Human EW-1 Ewing sarcoma cells: proteome after inducible EWSR1-FLI1 knockdown (1 to 138 of 416)

Ewing sarcoma is driven by an EWSR1-FLI1 fusion transcription factor that turns GGAA microsatellites into strong enhancers and represses mesenchymal programmes. EW-1 cells carry a doxycycline-inducible shRNA against the fusion. Cells were cultured with 1 µg/ml doxycycline for 96 h or without it, then washed free of serum before whole-cell lysis.

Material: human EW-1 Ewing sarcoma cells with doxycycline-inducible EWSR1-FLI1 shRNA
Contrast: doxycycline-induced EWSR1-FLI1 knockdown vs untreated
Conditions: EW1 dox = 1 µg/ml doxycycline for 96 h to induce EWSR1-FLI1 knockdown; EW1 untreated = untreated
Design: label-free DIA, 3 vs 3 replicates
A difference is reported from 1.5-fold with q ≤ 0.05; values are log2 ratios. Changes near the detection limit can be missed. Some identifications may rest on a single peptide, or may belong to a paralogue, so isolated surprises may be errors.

Of 4916 proteins tested, 248 were higher and 168 lower in “EW1 dox” than in “EW1 untreated”.

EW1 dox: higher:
TFPI2 (Tissue factor pathway inhibitor 2) [P48307]: +8.1; SULT1E1 (Sulfotransferase 1E1) [P49888]: +2.2; MDK (Midkine) [P21741]: +2.1; F2R (Proteinase-activated receptor 1) [P25116]: +1.9; FN1 (Fibronectin) [P02751]: +1.8; CALD1 (Caldesmon) [Q05682]: +1.8; SERPINE2 (Glia-derived nexin) [P07093]: +1.8; CCN1 (CCN family member 1) [O00622]: +1.7; NCAM1 (Neural cell adhesion molecule 1) [P13591]: +1.6; FHL1 (Four and a half LIM domains protein 1) [Q13642]: +1.6; DKK1 (Dickkopf-related protein 1) [O94907]: +1.6; MARCKS (Myristoylated alanine-rich C-kinase substrate) [P29966]: +1.5; ALDH1A1 (Aldehyde dehydrogenase 1A1) [P00352]: +1.5; EPHA3 (Ephrin type-A receptor 3) [P29320]: +1.5; DSN1 (Kinetochore-associated protein DSN1 homolog) [Q9H410]: +1.4; CALCRL (Calcitonin gene-related peptide type 1 receptor) [Q16602]: +1.4; AKR1C3 (Aldo-keto reductase family 1 member C3) [P42330]: +1.4; LMCD1 (LIM and cysteine-rich domains protein 1) [Q9NZU5]: +1.4; SRGAP1 (SLIT-ROBO Rho GTPase-activating protein 1) [Q7Z6B7]: +1.4; PEG10 (Retrotransposon-derived protein PEG10) [Q86TG7]: +1.4; BBS4 (BBSome complex member BBS4) [Q96RK4]: +1.4; SLC37A3 (Sugar phosphate exchanger 3) [Q8NCC5]: +1.4; IFI16 (Gamma-interferon-inducible protein 16) [Q16666]: +1.4; CALCOCO1 (Calcium-binding and coiled-coil domain-containing protein 1) [Q9P1Z2]: +1.3.
LGALS3BP (Galectin-3-binding protein) [Q08380]: +1.3; ADGRG2 (Adhesion G-protein coupled receptor G2) [Q8IZP9]: +1.3; ACP2 (Lysosomal acid phosphatase) [P11117]: +1.3; CRMP1 (Dihydropyrimidinase-related protein 1) [Q14194]: +1.3; NT5E (5'-nucleotidase) [P21589]: +1.3; CASP9 (Caspase-9) [P55211]: +1.3; PDCD4 (Programmed cell death protein 4) [Q53EL6]: +1.3; CD59 (CD59 glycoprotein) [P13987]: +1.3; TIPARP (Protein mono-ADP-ribosyltransferase TIPARP) [Q7Z3E1]: +1.3; CPVL (Probable serine carboxypeptidase CPVL) [Q9H3G5]: +1.2; GSN (Gelsolin) [P06396]: +1.2; GAP43 (Neuromodulin) [P17677]: +1.2; GLB1 (Beta-galactosidase) [P16278]: +1.2; TPP1 (Tripeptidyl-peptidase 1) [O14773]: +1.2; ITM2B (Integral membrane protein 2B) [Q9Y287]: +1.2; CD63 (CD63 antigen) [P08962]: +1.1; HACD2 (Very-long-chain (3R)-3-hydroxyacyl-CoA dehydratase 2) [Q6Y1H2]: +1.1; TACC2 (Transforming acidic coiled-coil-containing protein 2) [O95359]: +1.1; PCCB (Propionyl-CoA carboxylase beta chain, mitochondrial) [P05166]: +1.1; HEXA (Beta-hexosaminidase subunit alpha) [P06865]: +1.1; PSAP (Prosaposin) [P07602]: +1.1; TMEM123 (Porimin) [Q8N131]: +1.1; CADM4 (Cell adhesion molecule 4) [Q8NFZ8]: +1.1; SFXN3 (Sideroflexin-3) [Q9BWM7]: +1.1.
RTKN (Rhotekin) [Q9BST9]: +1.1; DDAH1 (N(G),N(G)-dimethylarginine dimethylaminohydrolase 1) [O94760]: +1.1; NQO1 (NAD(P)H dehydrogenase [quinone] 1) [P15559]: +1.1; CAMK2D (Calcium/calmodulin-dependent protein kinase type II subunit delta) [Q13557]: +1.1; ACOT8 (Acyl-coenzyme A thioesterase 8) [O14734]: +1.1; TTYH3 (Protein tweety homolog 3) [Q9C0H2]: +1.1; DECR1 (2,4-dienoyl-CoA reductase [(3E)-enoyl-CoA-producing], mitochondrial) [Q16698]: +1.1; HMGA2 (High mobility group protein HMGI-C) [P52926]: +1.1; EHD3 (EH domain-containing protein 3) [Q9NZN3]: +1.1; LIPA (Lysosomal acid lipase/cholesteryl ester hydrolase) [P38571]: +1.1; PLD3 (5'-3' exonuclease PLD3) [Q8IV08]: +1.1; VCL (Vinculin) [P18206]: +1.1; GSK3A (Glycogen synthase kinase-3 alpha) [P49840]: +1.1; SAP25 (Histone deacetylase complex subunit SAP25) [Q8TEE9]: +1.1; SMAD2 (Mothers against decapentaplegic homolog 2) [Q15796]: +1.1; ANXA1 (Annexin A1) [P04083]: +1.1; COTL1 (Coactosin-like protein) [Q14019]: +1.0; CKAP4 (Cytoskeleton-associated protein 4) [Q07065]: +1.0; APLP2 (Amyloid beta precursor like protein 2) [Q06481]: +1.0; ALDH6A1 (Methylmalonate-semialdehyde/malonate-semialdehyde dehydrogenase [acylating], mitochondrial) [Q02252]: +1.0; IQGAP2 (Ras GTPase-activating-like protein IQGAP2) [Q13576]: +1.0.

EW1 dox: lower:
NOVA2 (RNA-binding protein Nova-2) [Q9UNW9]: -2.5; WDR62 (WD repeat-containing protein 62) [O43379]: -2.4; LRRK2 (Leucine-rich repeat serine/threonine-protein kinase 2) [Q5S007]: -2.3; KIAA1143 (Uncharacterized protein KIAA1143) [Q96AT1]: -2.2; RPL36A (Large ribosomal subunit protein eL42) [P83881]: -1.9; STEAP1 (STEAP1 protein) [Q9UHE8]: -1.7; FZD1 (Frizzled-1) [Q9UP38]: -1.7; CAB39L (Calcium-binding protein 39-like) [Q9H9S4]: -1.6; TAF1 (Transcription initiation factor TFIID subunit 1) [P21675]: -1.6.
PHYKPL (5-phosphohydroxy-L-lysine phospho-lyase) [Q8IUZ5]: -1.5; FLI1 (Friend leukemia integration 1 transcription factor) [Q01543]: -1.5; CKS1B (Cyclin-dependent kinases regulatory subunit 1) [P61024]: -1.5; GFRA2 (GDNF family receptor alpha-2) [O00451]: -1.4; EIF4G3 (Eukaryotic translation initiation factor 4 gamma 3) [O43432]: -1.4; CEBPB (CCAAT/enhancer-binding protein beta) [P17676]: -1.4; OIP5 (Protein Mis18-beta) [O43482]: -1.3; SHROOM3 (Protein Shroom3) [Q8TF72]: -1.2; LAMA3 (Laminin subunit alpha-3) [Q16787]: -1.2.
SLC1A3 (Excitatory amino acid transporter 1) [P43003]: -1.2; ZWILCH (Protein zwilch homolog) [Q9H900]: -1.2; EGFL7 (Epidermal growth factor-like protein 7) [Q9UHF1]: -1.2; PCLAF (PCNA-associated factor) [Q15004]: -1.2; NT5C (5'(3')-deoxyribonucleotidase, cytosolic type) [Q8TCD5]: -1.2; SIRPB1 (Signal-regulatory protein beta-1) [O00241]: -1.2; JPH1 (Junctophilin-1) [Q9HDC5]: -1.1; DTL (Denticleless protein homolog) [Q9NZJ0]: -1.1; PTPN23 (Tyrosine-protein phosphatase non-receptor type 23) [Q9H3S7]: -1.1.
PLXDC1 (Plexin domain-containing protein 1) [Q8IUK5]: -1.1; TOP2A (DNA topoisomerase 2-alpha) [P11388]: -1.0; CCNL1 (Cyclin-L1) [Q9UK58]: -1.0; PNMA2 (Paraneoplastic antigen Ma2) [Q9UL42]: -1.0; SIRPA (Tyrosine-protein phosphatase non-receptor type substrate 1) [P78324]: -1.0; H1-2 (Histone H1.2) [P16403]: -1.0; PODXL (Podocalyxin) [O00592]: -1.0; GABARAP (Gamma-aminobutyric acid receptor-associated protein) [O95166]: -1.0; SLC5A6 (Sodium-dependent multivitamin transporter) [Q9Y289]: -1.0.
SLBP (Histone RNA hairpin-binding protein) [Q14493]: -1.0; RIDA (2-iminobutanoate/2-iminopropanoate deaminase) [P52758]: -1.0; ARG2 (Arginase-2, mitochondrial) [P78540]: -1.0; AMER2 (APC membrane recruitment protein 2) [Q8N7J2]: -1.0; DHX32 (Putative pre-mRNA-splicing factor ATP-dependent RNA helicase DHX32) [Q7L7V1]: -1.0; SLC23A2 (Solute carrier family 23 member 2) [Q9UGH3]: -0.9; AURKB (Aurora kinase B) [Q96GD4]: -0.9; RACGAP1 (Rac GTPase-activating protein 1) [Q9H0H5]: -0.9; ALPL (Alkaline phosphatase, tissue-nonspecific isozyme) [P05186]: -0.9.
HEATR5A (HEAT repeat-containing protein 5A) [Q86XA9]: -0.9; ATAD2 (ATPase family AAA domain-containing protein 2) [Q6PL18]: -0.9; CLIP2 (CAP-Gly domain-containing linker protein 2) [Q9UDT6]: -0.9; FADS2 (Acyl-CoA 6-desaturase) [O95864]: -0.9; DAB1 (Disabled homolog 1) [O75553]: -0.9; IMPDH1 (Inosine-5'-monophosphate dehydrogenase 1) [P20839]: -0.9; H3-4 (Histone H3.1t) [Q16695]: -0.9; SAMD1 (Sterile alpha motif domain-containing protein 1) [Q6SPF0]: -0.9; KIF3B (Kinesin-like protein KIF3B) [O15066]: -0.9.
AFF4 (AF4/FMR2 family member 4) [Q9UHB7]: -0.9; DNMT1 (DNA (cytosine-5)-methyltransferase 1) [P26358]: -0.9; MKLN1 (Muskelin) [Q9UL63]: -0.8; H3C1 (Histone H3.1) [P68431]: -0.8; KLF16 (Krueppel-like factor 16) [Q9BXK1]: -0.8; INCENP (Inner centromere protein) [Q9NQS7]: -0.8; ZC3H8 (Zinc finger CCCH domain-containing protein 8) [Q8N5P1]: -0.8; KDM2A (Lysine-specific demethylase 2A) [Q9Y2K7]: -0.8; KPNA1 (Importin subunit alpha-5) [P52294]: -0.8.
CHAF1B (Chromatin assembly factor 1 subunit B) [Q13112]: -0.8; TYSND1 (Peroxisomal leader peptide-processing protease) [Q2T9J0]: -0.8; WDR76 (WD repeat-containing protein 76) [Q9H967]: -0.8; PLP2 (Proteolipid protein 2) [Q04941]: -0.8; PHOSPHO1 (Phosphoethanolamine/phosphocholine phosphatase) [Q8TCT1]: -0.8; PANK2 (Pantothenate kinase 2, mitochondrial) [Q9BZ23]: -0.8.

Proliferation proteins such as TOP2A, MKI67, CKS1B and PCLAF are lower after knockdown, while fibronectin, caldesmon and MARCKS rise, and the known fusion target STEAP1 falls. The FLI1 signal, which comes from the fusion's C-terminal FLI1 part, drops about threefold. There is no doxycycline-treated control hairpin, so a small share of the changes could come from the antibiotic.